# Homo sapiens Alpha-internexin (INA) [Q16352] (entries 1 to 258 of 516)

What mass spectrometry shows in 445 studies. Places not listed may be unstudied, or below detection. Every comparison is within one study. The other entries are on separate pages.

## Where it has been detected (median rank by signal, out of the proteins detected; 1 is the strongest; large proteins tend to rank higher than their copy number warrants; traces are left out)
iPSC-derived neurons: #12 of 6800 (4 studies, 8 to 27)
Purkinje cells: #12 of 3400 (1 study)
CA1 region of hippocampus: #16 of 5300 (1 study)
perirhinal cortex: #18 of 4900 (1 study)
entorhinal cortex: #19 of 4800 (1 study)
induced neurons: #21 of 5900 (5 studies, 2 to 80)
iPSC-derived dopaminergic neurons: #31 of 8800 (1 study)
subplate: #15 of 830 (1 study)
brain parenchyma: #14 of 570 (1 study)
midbrain organoids: #40 of 4400 (2 studies, 17 to 63)
pluripotent stem cell-derived neurons: #39 of 4100 (1 study)
substantia nigra: #36 of 3200 (4 studies, 31 to 49)
cerebellar white matter: #19 of 890 (1 study)
sensorimotor cortex: #37 of 3200 (1 study)
cortical neurons: #32 of 2200 (1 study)
hippocampal graft (Homo sapiens with Mus musculus): #61 of 7600 (1 study)
iPSC-derived neural cells: #64 of 8300 (1 study)
motor cortex: #39 of 3000 (1 study)
white matter: #34 of 2000 (6 studies, 20 to 68)
lymphoma cell lines: #77 of 9100 (1 study)
brainstem: #54 of 4000 (1 study)
gingival fibroblasts (Homo sapiens with Human alphaherpesvirus 1): #62 of 5200 (1 study)
spinal cord: #25 of 820 (1 study)
cerebral cortex: #63 of 4600 (6 studies, 35 to 92)
striatum: #27 of 840 (1 study)
occipital cortex: #58 of 3800 (1 study)
medulla oblongata: #51 of 2900 (1 study)
middle temporal gyrus: #55 of 3200 (1 study)
hippocampus: #65 of 4100 (4 studies, 30 to 140)
iPSC-derived midbrain dopaminergic neurons: #90 of 6800 (2 studies, 30 to 150)
temporal cortex: #79 of 4800 (2 studies, 65 to 93)
skeletal muscle organoids: #35 of 920 (1 study)
neural retina: #34 of 810 (1 study)
brain capillary: #24 of 390 (1 study)
cortical organoids: #85 of 4800 (5 studies, 26 to 190)
CHME3 cells: #78 of 3800 (1 study)
cerebellum: #80 of 3700 (5 studies, 52 to 510)
seminal vesicle: #56 of 1800 (1 study)
frontal cortex: #78 of 3500 (6 studies, 49 to 1200)
parietal cortex: #83 of 3700 (1 study)
premotor cortex: #85 of 3700 (1 study)
brain: #80 of 3200 (8 studies, middle half 49 to 110)
Mast97 cells: #130 of 8700 (1 study)
prefrontal cortex: #64 of 1600 (3 studies, 51 to 240)
MAST109 cells: #160 of 8700 (1 study)
dorsal subventricular zone: #52 of 770 (1 study)
amygdala: #79 of 1700 (1 study)
temporal lobe: #120 of 3800 (1 study)
NB1 cells: #160 of 6700 (1 study)
endometrium: #120 of 4000 (1 study)
dorsolateral prefrontal cortex: #110 of 2800 (1 study)
cerebral arteries: #43 of 430 (1 study)
KCNR cells: #200 of 8700 (1 study)
tonsil: #100 of 2200 (1 study)
paraganglioma: #130 of 3500 (1 study)
olfactory bulb: #130 of 3000 (2 studies, 110 to 140)
iPSC-derived cortical neurons: #180 of 5500 (2 studies, 21 to 330)
lateral ganglionic eminence: #71 of 770 (1 study)
SK-N-BE(2) cells (Homo sapiens with Human alphaherpesvirus 3): #190 of 5600 (1 study)
placenta: #130 of 2500 (1 study)
retina: #170 of 4100 (2 studies, 39 to 310)
cerebellar cortex: #92 of 1100 (2 studies, 25 to 160)
anus: #150 of 2600 (1 study)
thyroid: #140 of 2200 (1 study)
iPSC-derived neuronal cells: #280 of 7600 (1 study)
COR-L24 cells: #310 of 8500 (1 study)
dentate gyrus: #250 of 4900 (1 study)
neurons: #290 of 5800 (1 study)
glioblastoma: #260 of 4300 (4 studies, 19 to 6000)
cortical plate: #200 of 2600 (1 study)
medial ganglionic eminence: #110 of 760 (1 study)
TT cells: #390 of 8100 (1 study)
SK-N-SH cells: #250 of 3300 (1 study)
D283 Med cells: #430 of 9600 (1 study)
urinary bladder: #170 of 1600 (1 study)
adrenal medulla: #220 of 2400 (1 study)
cerebral organoids: #340 of 5400 (9 studies, middle half 270 to 520)
glioblastoma tumor: #260 of 3100 (1 study)
SK-N-SH cells (Homo sapiens with Japanese encephalitis virus): #260 of 3200 (1 study)
brainstem organoids: #260 of 3000 (1 study)
high-grade glioma: #280 of 3500 (2 studies, 200 to 360)
double-positive cells: #360 of 5800 (1 study)
SH-SY5Y cells: #410 of 7000 (15 studies, middle half 260 to 660)
differentiated SH-SY5Y cells: #180 of 1300 (1 study)
SK-N-BE(2) cells: #410 of 6600 (2 studies, 190 to 640)
meninges: #260 of 2400 (1 study)
SK-N-SH cells (Homo sapiens with West Nile virus): #310 of 3200 (1 study)
CHLA-266 cells: #280 of 2700 (1 study)
iPSC-derived skeletal muscle cells: #190 of 1200 (1 study)
medulloblastoma: #510 of 7700 (2 studies, 460 to 550)
BT-549 cells: #480 of 5900 (4 studies, 300 to 2000)
medulloblastoma tumor: #570 of 8300 (1 study)
neural stem cell spheroids: #320 of 2600 (1 study)
telencephalic organoids: #520 of 5900 (1 study)
BE(2)-C cells: #520 of 5400 (2 studies, 430 to 600)
neural progenitor cells: #550 of 5700 (5 studies, 250 to 1800)
decidua: #320 of 1900 (1 study)
KYSE-270 cells: #690 of 8300 (1 study)
NBL-S cells: #500 of 3900 (1 study)
pancreatic neuroendocrine neoplasm: #680 of 7000 (1 study)
C-33 A cells: #310 of 1400 (1 study)
SK-N-BE(2)-C cells: #610 of 4700 (1 study)
colon submucosa/wall: #500 of 3000 (1 study)
colon: #440 of 2300 (3 studies, 50 to 2600)
MD55A3 cells: #820 of 7700 (1 study)
cancer cell lines: #800 of 7300 (1 study)
pheochromocytoma cells: #580 of 3600 (1 study)
adrenal gland: #800 of 6300 (3 studies, 180 to 3800)
brain organoids (Homo sapiens with Oropouche virus): #760 of 5200 (1 study)
embryoid bodies: #900 of 7200 (1 study)
GSC456 glioblastoma stem cells: #890 of 7000 (1 study)
neuroblastoma cells: #550 of 2700 (2 studies, 540 to 570)
HMC3 cells: #960 of 8100 (2 studies, 630 to 1300)
differentiated neural progenitor cells: #860 of 5900 (1 study)
testis: #500 of 2000 (1 study)
Merkel cell carcinoma xenograft tumor (Homo sapiens with Mus musculus): #1200 of 11000 (1 study)
RH36 cells: #770 of 4300 (1 study)
TIG-3 cells: #970 of 6700 (1 study)
vertebra: #920 of 5700 (1 study)
H1299 cells: #1100 of 7300 (3 studies, 840 to 1400)
trigeminal ganglion: #620 of 2300 (1 study)
HFFF2 cells (Homo sapiens with Human betaherpesvirus 5): #1100 of 6800 (1 study)
HK-2 cells (Homo sapiens with Severe acute respiratory syndrome coronavirus 2): #890 of 4300 (1 study)
A1847 cells: #910 of 4400 (1 study)
stem cell-derived islets: #940 of 4700 (1 study)
WaGa cells (Homo sapiens with Merkel cell polyomavirus): #900 of 4200 (1 study)
IMR-32 cells: #790 of 3200 (1 study)
chorionic villi: #550 of 1500 (1 study)
skull: #1100 of 5100 (1 study)
PeTa cells: #930 of 3700 (1 study)
A549 cells (Homo sapiens with Human adenovirus C serotype 5): #1200 of 5600 (1 study)
A549 cells (Homo sapiens with Severe acute respiratory syndrome coronavirus 2): #1100 of 4500 (3 studies, 640 to 1600)
Flp-In 293 cells: #1400 of 7700 (1 study)
iPSC-derived macrophages: #1300 of 7200 (2 studies, 960 to 1700)
H1688 cells: #740 of 2200 (1 study)
pelvis bone marrow: #1200 of 5500 (1 study)
neural stem cells: #1500 of 8400 (2 studies, 1100 to 1900)
neuroepithelial stem cells: #930 of 3200 (1 study)
craniopharyngioma: #980 of 3600 (1 study)
NCI-H23 cells: #1200 of 5400 (2 studies, 630 to 1800)
HFFF-TERT fibroblasts (Homo sapiens with Human betaherpesvirus 5): #1500 of 7800 (1 study)
astrocytes (Homo sapiens with Human immunodeficiency virus 1 with Severe acute respiratory syndrome coronavirus 2): #1300 of 5600 (1 study)
SK-N-SH cells (Homo sapiens with Severe acute respiratory syndrome coronavirus 2): #1200 of 4600 (1 study)
SK-HEP-1 cells: #1100 of 3600 (1 study)
MRC-5 cells (Homo sapiens with Simian adenovirus Y25 with Severe acute respiratory syndrome coronavirus 2): #1400 of 5900 (1 study)
frontal lobe: #980 of 3000 (1 study)
SF188 cells: #950 of 2800 (1 study)
astrocytes (Homo sapiens with Severe acute respiratory syndrome coronavirus 2): #1400 of 5600 (1 study)
RD cells: #1300 of 5100 (1 study)
MKL-1 cells (Homo sapiens with Merkel cell polyomavirus): #1200 of 3900 (1 study)
Caki-1 cells: #900 of 2200 (1 study)
astrocytes: #1400 of 4800 (2 studies, 1200 to 1500)
ovary: #1200 of 3600 (2 studies, 100 to 2300)
MO3.13 cells: #880 of 1800 (4 studies, 490 to 1400)
dermal fibroblasts: #1600 of 5800 (3 studies, 660 to 2800)
MRC-5 cells: #1600 of 5900 (1 study)
cardiac fibroblasts: #1300 of 3900 (1 study)
melanoma: #1900 of 7300 (1 study)
saliva: #700 of 1000 (1 study)
AC16 cells (Homo sapiens with Severe acute respiratory syndrome coronavirus 2): #1500 of 4400 (1 study)
dental pulp stem cells: #1500 of 4400 (1 study)
pancreatic cancer cells: #1400 of 4000 (1 study)
teratoma: #1300 of 3400 (1 study)
A549-ACE2 cells (Homo sapiens with Severe acute respiratory syndrome-related coronavirus): #1700 of 5700 (1 study)
choroid plexus organoids: #1800 of 6300 (1 study)
iPSC-derived neural stem cells (Homo sapiens with Dengue virus): #890 of 1500 (1 study)
induced pluripotent stem cells: #2000 of 7200 (5 studies, 1100 to 4800)
Flp-In T-REx 293 cells: #2100 of 8300 (1 study)
urine: #1100 of 2300 (1 study)
Ishikawa cells: #1900 of 6800 (1 study)
ovarian clear cell carcinoma cells: #1800 of 6100 (1 study)
umbilical vein endothelial cells: #1500 of 4100 (2 studies, 1300 to 1700)
iPSC-derived astrocytes: #2000 of 6800 (4 studies, 770 to 3300)
pelvis: #1800 of 5400 (1 study)
T-REx-293 cells: #2000 of 7100 (2 studies, 1700 to 2400)
SaOS-2 cells: #1800 of 5400 (2 studies, 390 to 3200)
iPSC-derived neural stem cells: #960 of 1500 (1 study)
HEK293 cells: #2100 of 7100 (24 studies, middle half 1300 to 2800)
urothelial tumor cells: #1500 of 3700 (1 study)
skin fibroblasts: #1900 of 5700 (3 studies, 1300 to 2900)
IMR-90 cells: #2200 of 7500 (1 study)
iPSC-derived neural stem cells (Homo sapiens with Zika virus): #970 of 1500 (1 study)
urothelial tumoroids: #1600 of 3800 (1 study)
OMM2.5 cells: #1500 of 3400 (1 study)
CHP-212 cells: #1100 of 1900 (1 study)
NCI-H1650 cells: #1500 of 3300 (1 study)
THP-1 macrophages (Homo sapiens with Vaccinia virus): #2200 of 7200 (1 study)
HFFF2 cells: #2100 of 6700 (1 study)
HEK293 Flp-In cells: #2400 of 8400 (1 study)
HFF-1 cells (Homo sapiens with Human betaherpesvirus 5): #1900 of 5100 (1 study)
A549 cells: #2200 of 6300 (21 studies, middle half 1100 to 2900)
WI-38 cells: #1400 of 2500 (1 study)
pancreatic β-like cell spheroids: #1300 of 2400 (1 study)
NCI-H1568 cells: #2400 of 7200 (1 study)
A2780 cells: #2500 of 7600 (2 studies, 760 to 4200)
HEK293T cells: #2200 of 6000 (26 studies, middle half 1600 to 3200)
vertebra bone marrow: #2100 of 5400 (1 study)
293T cells: #2500 of 7600 (1 study)
293T cells (Homo sapiens with Severe acute respiratory syndrome coronavirus 2): #2600 of 7600 (1 study)
OVCAR-8 cells: #2300 of 6000 (1 study)
podocytes: #1600 of 2900 (1 study)
stem cell-derived cardiomyocyte aggregates: #1900 of 4000 (1 study)
cancer-associated fibroblasts: #2500 of 6700 (2 studies, 2000 to 3000)
coronary artery smooth muscle cells: #1800 of 3400 (1 study)
fibroblasts (Homo sapiens with Human betaherpesvirus 5): #2500 of 6900 (1 study)
ACHN cells: #1800 of 3400 (1 study)
colorectal tumor: #3100 of 10000 (1 study)
T cells: #2000 of 4400 (1 study)
differentiated neurons: #1700 of 3200 (1 study)
LPS141 cells: #2800 of 8200 (1 study)
foreskin fibroblasts: #2600 of 7200 (1 study)
pancreatic islets: #2600 of 6900 (1 study)
osteoblasts: #2600 of 7100 (1 study)
trophoblast stem cells: #2300 of 5200 (2 studies, 1700 to 2800)
diffuse intrinsic pontine glioma cells: #1600 of 2600 (1 study)
PANC-1 cells: #2100 of 4100 (2 studies, 180 to 3900)
hCMEC/D3 cells: #1800 of 3200 (1 study)
A549 cells (Homo sapiens with Influenza A virus): #2700 of 7100 (4 studies, 1500 to 2900)
mesangial cells: #2700 of 6800 (1 study)
embryonic stem cells: #2500 of 6000 (2 studies, 1800 to 3300)
osteosarcoma cells: #2800 of 7100 (1 study)
fibroblasts: #2500 of 5700 (2 studies, 1200 to 3800)
PNT1A cells: #2500 of 5300 (1 study)
kidney tubular epithelial cells: #3400 of 9200 (1 study)
brain microvascular endothelial cells: #2200 of 4000 (1 study)
CuFi-5 cells: #2100 of 3700 (1 study)
A549-ACE2 cells: #2800 of 6000 (2 studies, 1700 to 3800)
A549-ACE2 cells (Homo sapiens with Severe acute respiratory syndrome coronavirus 2): #2800 of 6000 (2 studies, 1600 to 4000)
DKFZ-BT40 cells: #2700 of 5600 (1 study)
NT2-D1 cells: #2600 of 4800 (1 study)
iPSC-derived midbrain progenitor cells: #3000 of 6700 (1 study)
ECRF24 cells: #2100 of 3300 (1 study)
HAP1 cells: #3200 of 7100 (3 studies, 2000 to 4600)
DKFZ-BT66 cells: #2800 of 5700 (1 study)
bone marrow mesenchymal stem cells: #2800 of 5500 (2 studies, 880 to 4700)
Ewing sarcoma cells: #3200 of 7300 (1 study)
OV231 cells: #3200 of 7200 (1 study)
iPSC-derived endothelial cells: #3100 of 6700 (1 study)
C-28/I2 cells: #2400 of 3800 (1 study)
MCF-7 cells: #3400 of 7400 (3 studies, 3300 to 3900)
MOLT-4 cells: #3000 of 5600 (2 studies, 1800 to 4100)
mesenchymal stem cells: #2900 of 5100 (2 studies, 1200 to 4600)
skull bone marrow: #2700 of 4300 (1 study)
A549 cells (Homo sapiens with Simian adenovirus Y25 with Severe acute respiratory syndrome coronavirus 2): #3200 of 6400 (1 study)
THP-1 macrophages: #3000 of 5500 (3 studies, 1800 to 3700)
pancreatic stroma: #3000 of 5300 (1 study)
exocrine pancreas: #3400 of 6700 (1 study)
colon mucosa: #2700 of 4200 (1 study)
A549 cells (Homo sapiens with Influenza B virus): #3100 of 5300 (1 study)
urothelial cells: #3700 of 7500 (1 study)
A673 cells: #3400 of 6300 (1 study)
proximal tubular epithelial cells: #3400 of 6400 (1 study)
HEK293T cells (Homo sapiens with Severe acute respiratory syndrome coronavirus 2): #3100 of 5200 (1 study)
LGG275 astrocytoma cells: #3200 of 5300 (1 study)
SiHa cells (Homo sapiens with Human papillomavirus type 16): #2700 of 3900 (1 study)
iPSC-derived astrocytes (Homo sapiens with JC polyomavirus): #3800 of 7600 (1 study)
CaOV3 cells: #3100 of 5000 (1 study)
Huh7 cells (Homo sapiens with Severe acute respiratory syndrome coronavirus 2): #3900 of 7600 (1 study)